cdh13 cadherin 13, H-cadherin (heart), Danio rerio

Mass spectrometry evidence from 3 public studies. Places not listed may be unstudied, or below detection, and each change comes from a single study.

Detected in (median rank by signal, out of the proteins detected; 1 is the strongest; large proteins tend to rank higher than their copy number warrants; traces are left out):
• ventricle — rank 1300 of 5000 (1 study)
• atrium — rank 1500 of 5300 (1 study)
• larva — rank 2200 of 6000 (1 study)
• embryo — rank 3400 of 7700 (1 study)